ST73 Escherichia coli clinical isolate: recA deletion versus wild type under ciprofloxacin

RecA is required to activate the SOS DNA-damage response, because it stimulates self-cleavage of the LexA repressor. In this ST73 clinical isolate, recA was replaced by a kanamycin-resistance cassette. Mutant and parent were exposed for 1 hour in LB broth to ciprofloxacin at the parent's minimal inhibitory concentration. In this isolate, deleting recA had earlier been found to shift it from low-level resistant to susceptible.

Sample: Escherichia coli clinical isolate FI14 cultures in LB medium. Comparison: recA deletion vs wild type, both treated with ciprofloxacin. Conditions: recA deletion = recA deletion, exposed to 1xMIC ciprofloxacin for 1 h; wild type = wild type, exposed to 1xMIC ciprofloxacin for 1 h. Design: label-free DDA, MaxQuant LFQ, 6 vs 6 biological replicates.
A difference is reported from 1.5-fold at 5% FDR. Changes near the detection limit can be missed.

Of 1419 proteins compared, 57 were higher and 92 lower in “recA deletion” than in “wild type”.

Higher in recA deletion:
gene	accession	description	factor	same direction in
metE	ECFI4_03480	5-methyltetrahydropteroyltriglutamate--homocysteine S-methyltransferase	3.7x	6/6
metF	ECFI4_03591	Methylenetetrahydrofolate reductase	3.3x	6/6
metA	ECFI4_03667	Homoserine O-succinyltransferase	2.9x	6/6
carB	ECFI4_00033	Carbamoyl-phosphate synthase large subunit	2.8x	6/6
FAZ83_02970	ECFI4_01463	Monooxygenase	2.7x	6/6
FAZ83_07280	ECFI4_00032	Carbamoyl-phosphate synthase small subunit	2.6x	6/6
FAZ83_15230	ECFI4_00770	GrxA family glutaredoxin	2.3x	6/6
metB	ECFI4_03589	Cystathionine gamma-synthase	2.2x	6/6
asnA	ECFI4_03397	Aspartate--ammonia ligase	2.1x	6/6
lysA	ECFI4_02548	Diaminopimelate decarboxylase	2.1x	6/6
FAZ83_01875	ECFI4_01681	Two-component system response regulator	2.1x	6/6
yegD	ECFI4_01853	Molecular chaperone	2.1x	6/6
FAZ83_12945	ECFI4_03987	Methyl-accepting chemotaxis protein	2x	6/6
FAZ83_18325	ECFI4_01723	Flagellin	2x	6/6
cheA	ECFI4_01688	Chemotaxis protein CheA	2x	6/6
FAZ83_22495	ECFI4_00723	DUF1471 domain-containing protein	2x	6/6
FAZ83_22330	ECFI4_03647	Sigma D regulator	2x	3/3
FAZ83_06795	ECFI4_00127	Carbonate dehydratase	1.9x	6/6
nrdA	ECFI4_02025	Ribonucleoside-diphosphate reductase subunit alpha	1.9x	6/6
rapA	ECFI4_00057	RNA polymerase-associated protein RapA	1.9x	6/6
cheZ	ECFI4_01680	Protein phosphatase CheZ	1.8x	6/6
FAZ83_11285	ECFI4_03023	Peptidylprolyl isomerase	1.8x	6/6
mtnN	ECFI4_00160	5-methylthioadenosine/S-adenosylhomocysteine nucleosidase	1.8x	6/6
FAZ83_08310	ECFI4_02334	tRNA/rRNA methyltransferase	1.8x	6/6
osmY	ECFI4_04010	Molecular chaperone OsmY	1.8x	6/6
katG	ECFI4_03592	Catalase/peroxidase HPI	1.8x	6/6
FAZ83_11560	ECFI4_03182	Glutamate decarboxylase	1.7x	6/6
rpoD	ECFI4_02752	RNA polymerase sigma factor RpoD	1.7x	6/6
FAZ83_06205	ECFI4_02653	Oxidative damage protection protein	1.7x	6/6
mdaB	ECFI4_02714	NADPH:quinone oxidoreductase MdaB	1.7x	6/6
gorA	ECFI4_03163	Glutathione-disulfide reductase	1.7x	6/6
FAZ83_06020	ECFI4_02616	Oxidative stress defense protein	1.7x	6/6
dcrB	ECFI4_03141	Phage sensitivity protein DcrB	1.7x	6/6
fldB	ECFI4_02590	Flavodoxin FldB	1.7x	4/4
FAZ83_11775	ECFI4_03222	OmpA family lipoprotein	1.6x	6/6
rraB	ECFI4_03918	Ribonuclease E inhibitor RraB	1.6x	6/6
FAZ83_01125	ECFI4_02026	Ribonucleoside-diphosphate reductase 1 subunit beta	1.6x	6/6
FAZ83_04115	ECFI4_02738	Inorganic triphosphatase	1.6x	6/6
metQ	ECFI4_00200	Methionine ABC transporter substrate-binding lipoprotein MetQ	1.6x	6/6
rimI	ECFI4_04007	Ribosomal-protein-alanine N-acetyltransferase	1.6x	6/6
ldhA	ECFI4_01243	D-lactate dehydrogenase	1.6x	6/6
mltB	ECFI4_02419	Lytic murein transglycosylase B	1.6x	6/6
FAZ83_08150	ECFI4_02301	Serine hydroxymethyltransferase	1.6x	6/6
mnmA	ECFI4_01044	tRNA 2-thiouridine(34) synthase MnmA	1.6x	6/6
metC	ECFI4_02697	Cystathionine beta-lyase	1.6x	6/6
sdaA	ECFI4_01609	L-serine ammonia-lyase	1.6x	6/6
sodA	ECFI4_03556	Superoxide dismutase	1.5x	6/6
dps	ECFI4_00733	DNA starvation/stationary phase protection protein Dps	1.5x	6/6
rlmG	ECFI4_02769	23S rRNA (Guanine(1835)-N(2))-methyltransferase RlmG	1.5x	6/6
zapA	ECFI4_02604	Cell division protein ZapA	1.5x	6/6
ulaR	ECFI4_03861	HTH-type transcriptional regulator UlaR	1.5x	4/4
cybC	ECFI4_03905	Cytochrome b562	1.5x	5/5
FAZ83_16065	ECFI4_03913	2-iminobutanoate/2-iminopropanoate deaminase	1.5x	6/6
FAZ83_23150	ECFI4_02959	Peptide deformylase	1.5x	6/6
FAZ83_11055	ECFI4_03068	GMP/IMP nucleotidase	1.5x	6/6
FAZ83_00810	ECFI4_02089	Phosphodiesterase	1.5x	6/6
rcnB	ECFI4_01892	Ni(II)/Co(II) efflux transporter accessory subunit RcnB	1.5x	6/6

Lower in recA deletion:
symbol	accession	description	factor	same direction in
speF	ECFI4_00620	Ornithine decarboxylase SpeF	190x	4/4
tdcE	ECFI4_02796	2-ketobutyrate formate-lyase/pyruvate formate-lyase	32x	4/4
yebG	ECFI4_01646	DNA damage-inducible protein YebG	24x	6/6
ruvB	ECFI4_01659	Holliday junction branch migration DNA helicase RuvB	10x	5/5
FAZ83_10915	ECFI4_03094	Glycerol-3-phosphate dehydrogenase	10x	6/6
malK	ECFI4_03692	Maltose/maltodextrin ABC transporter ATP-binding protein MalK	9.2x	6/6
ydfZ	ECFI4_01355	Putative selenium delivery protein YdfZ	7.3x	6/6
uvrA	ECFI4_03713	Excinuclease ABC subunit UvrA	6.6x	6/6
malM	ECFI4_03695	Maltose operon protein MalM	5.7x	4/4
hmpA	ECFI4_02302	NO-inducible flavohemoprotein	4.9x	6/6
FAZ83_04395	ECFI4_02795	Enamine/imine deaminase	4.3x	5/5
malE	ECFI4_03691	Maltose/maltodextrin ABC transporter substrate-binding protein MalE	4.3x	6/6
ansB	ECFI4_02648	L-asparaginase 2	4.1x	6/6
ruvA	ECFI4_01660	Holliday junction branch migration protein RuvA	3.9x	4/4
FAZ83_09830	ECFI4_03825	Succinate dehydrogenase/fumarate reductase iron-sulfur subunit	3.5x	6/6
uvrD	ECFI4_03467	DNA helicase II	3.3x	6/6
grcA	ECFI4_02332	Autonomous glycyl radical cofactor GrcA	3.3x	6/6
FAZ83_24275	ECFI4_03263	PTS mannitol transporter subunit IICBA	3.3x	6/6
malP	ECFI4_03086	Maltodextrin phosphorylase	3.2x	6/6
aspA	ECFI4_03808	Aspartate ammonia-lyase	3.2x	6/6
pepT	ECFI4_01038	Peptidase T	3.1x	6/6
adhE	ECFI4_01128	Bifunctional acetaldehyde-CoA/alcohol dehydrogenase	3.1x	6/6
narH	ECFI4_01115	Nitrate reductase subunit beta	3x	6/6
frdA	ECFI4_03826	Fumarate reductase (Quinol) flavoprotein subunit	2.9x	6/6
cysN	ECFI4_02466	Sulfate adenylyltransferase subunit CysN	2.8x	2/2
pepE	ECFI4_03675	Dipeptidase PepE	2.6x	2/2
manX	ECFI4_01612	PTS mannose transporter subunit IIAB	2.6x	6/6
FAZ83_15760	ECFI4_02467	Sulfate adenylyltransferase subunit 2	2.5x	3/3
FAZ83_02195	ECFI4_01614	PTS mannose transporter subunit IID	2.4x	6/6
hybC	ECFI4_02686	Hydrogenase 2 large subunit	2.4x	6/6
glpK	ECFI4_03575	Glycerol kinase GlpK	2.3x	6/6
ftsK	ECFI4_00813	DNA translocase FtsK	2.2x	6/6
FAZ83_01265	ECFI4_01994	Periplasmic nitrate reductase subunit alpha	2.2x	6/6
FAZ83_24085	ECFI4_01114	Nitrate reductase subunit alpha	2.2x	5/6
gcvT	ECFI4_02599	Glycine cleavage system aminomethyltransferase GcvT	2.1x	6/6
fruA	ECFI4_01956	PTS fructose transporter subunit IIBC	2.1x	6/6
gcvP	ECFI4_02597	Aminomethyl-transferring glycine dehydrogenase	2.1x	6/6
pflB	ECFI4_00824	Formate C-acetyltransferase	2.1x	6/6
fepA	ECFI4_00524	Siderophore enterobactin receptor FepA	2.1x	6/6
dsdA	ECFI4_02137	D-serine ammonia-lyase	2.1x	2/2
nanA	ECFI4_02896	N-acetylneuraminate lyase	2x	6/6
ilvC	ECFI4_03427	Ketol-acid reductoisomerase	2x	6/6
treB	ECFI4_03909	PTS trehalose transporter subunit IIBC	2x	6/6
mtlD	ECFI4_03264	Mannitol-1-phosphate 5-dehydrogenase	1.9x	6/6
FAZ83_01445	ECFI4_01958	Fused PTS fructose transporter subunit IIA/HPr protein	1.9x	6/6
mioC	ECFI4_03395	FMN-binding protein MioC	1.8x	6/6
fruK	ECFI4_01957	1-phosphofructokinase	1.8x	6/6
FAZ83_11195	ECFI4_03040	Nitrite reductase large subunit	1.8x	5/6
mglB	ECFI4_01939	Galactose/glucose ABC transporter substrate-binding protein MglB	1.8x	6/6
tehB	ECFI4_01273	Tellurite resistance methyltransferase TehB	1.8x	6/6
cpdB	ECFI4_03883	2,3-cyclic-nucleotide 2-phosphodiesterase	1.8x	6/6
FAZ83_04905	ECFI4_02894	N-acetylmannosamine-6-phosphate 2-epimerase	1.8x	5/5
FAZ83_23000	ECFI4_02195	Sulfate ABC transporter substrate-binding protein	1.8x	6/6
mnmG	ECFI4_03394	tRNA uridine-5-carboxymethylaminomethyl(34) synthesis enzyme MnmG	1.7x	6/6
malQ	ECFI4_03085	4-alpha-glucanotransferase	1.7x	2/2
pntA	ECFI4_01397	Re/Si-specific NAD(P)(+) transhydrogenase subunit alpha	1.7x	6/6
dnaN	ECFI4_03354	DNA polymerase III subunit beta	1.7x	6/6
pntB	ECFI4_01396	Re/Si-specific NAD(P)(+) transhydrogenase subunit beta	1.7x	6/6
gppA	ECFI4_03430	Guanosine-5-triphosphate,3-diphosphate diphosphatase	1.7x	6/6
FAZ83_14250	ECFI4_03437	UDP-N-acetylglucosamine 2-epimerase (Non-hydrolyzing)	1.7x	6/6
lapB	ECFI4_01170	Lipopolysaccharide assembly protein LapB	1.7x	5/5
hisA	ECFI4_01816	1-(5-phosphoribosyl)-5-[(5-phosphoribosylamino)methylideneamino]imidazole-4-carboxamide isomerase	1.7x	6/6
hisC	ECFI4_01813	Histidinol-phosphate transaminase	1.7x	6/6
dhaM	ECFI4_01085	Dihydroxyacetone kinase subunit DhaM	1.7x	4/4
ubiB	ECFI4_03486	Ubiquinone biosynthesis regulatory protein kinase UbiB	1.6x	6/6
gcvH	ECFI4_02598	Glycine cleavage system protein GcvH	1.6x	6/6
wzzE	ECFI4_03436	ECA polysaccharide chain length modulation protein	1.6x	6/6
hisG	ECFI4_01811	ATP phosphoribosyltransferase	1.6x	6/6
ubiJ	ECFI4_03484	Ubiquinone biosynthesis protein UbiJ	1.6x	6/6
lamB	ECFI4_03693	Maltoporin LamB	1.6x	6/6
FAZ83_02400	ECFI4_01580	D-hexose-6-phosphate mutarotase	1.6x	6/6
entE	ECFI4_00535	(2,3-dihydroxybenzoyl)adenylate synthase	1.6x	5/5
FAZ83_14420	ECFI4_03471	Thioesterase family protein	1.6x	6/6
FAZ83_19605	ECFI4_00453	SPFH/Band 7/PHB domain protein	1.6x	6/6
cptA	ECFI4_03604	Phosphoethanolamine transferase CptA	1.6x	6/6
recQ	ECFI4_03473	ATP-dependent DNA helicase RecQ	1.6x	3/3
dnaA	ECFI4_03355	Chromosomal replication initiator protein DnaA	1.6x	6/6
iclR	ECFI4_03672	Glyoxylate bypass operon transcriptional repressor IclR	1.6x	6/6
FAZ83_02015	ECFI4_01653	Pyruvate kinase II	1.6x	6/6
FAZ83_14885	ECFI4_00976	DUF480 domain-containing protein	1.6x	6/6
ucpA	ECFI4_02196	SDR family oxidoreductase UcpA	1.6x	6/6
FAZ83_00035	ECFI4_02159	Glucokinase	1.5x	6/6
dmsD	ECFI4_01385	Tat proofreading chaperone DmsD	1.5x	5/5
FAZ83_14675	ECFI4_00927	Iron uptake system protein EfeO	1.5x	6/6
FAZ83_09655	ECFI4_03790	Class I fumarate hydratase	1.5x	6/6
ECFI4_01761	ECFI4_01761	glyoxalase III, Hsp31 molecular chaperone	1.5x	6/6
FAZ83_04450	ECFI4_02803	2-hydroxy-3-oxopropionate reductase	1.5x	6/6
lpxL	ECFI4_00962	LpxL/LpxP family Kdo(2)-lipid IV(A) lauroyl/palmitoleoyl acyltransferase	1.5x	3/3

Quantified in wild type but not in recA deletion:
gene	accession	protein	replicates detected
priS	ECFI4_00795	Hydroxylamine reductase	6/6
dmsA	ECFI4_00818	Dimethylsulfoxide reductase subunit A	6/6
ompW	ECFI4_01144	Outer membrane protein OmpW	6/6
recN	ECFI4_02367	DNA repair protein RecN	6/6

SOS-regulated repair proteins fall in the mutant: YebG, RuvA, RuvB, UvrA and UvrD are reduced, and RecN is not detected. The largest single changes are strong drops in ornithine decarboxylase SpeF and the formate-lyase TdcE, together with lower levels of the maltose uptake system (MalK, MalM, MalE, MalP). Methionine biosynthesis enzymes (MetE, MetF, MetA, MetB) rise two- to nearly fourfold.